Trafficking protein particle complex 8 (TRAPPC8), Bos taurus

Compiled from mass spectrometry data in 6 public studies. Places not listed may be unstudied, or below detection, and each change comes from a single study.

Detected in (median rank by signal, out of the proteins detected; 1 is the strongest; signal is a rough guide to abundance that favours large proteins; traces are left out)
• 8-12 cell embryo [rank 720 of 1600 (1 study)]
• 4-6 cell embryo [rank 790 of 1600 (1 study)]
• kidney [rank 1500 of 5200 (1 study)]
• embryo [rank 1000 of 1700 (1 study)]
• granulosa cells [rank 2700 of 4100 (1 study)]
• arcuate nucleus [rank 2900 of 4300 (1 study)]

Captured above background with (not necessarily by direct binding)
• anti-alpha4s pull-down vs OX8 control antibody pull-down — immunoprecipitates from bovine testis — 31× (n=4)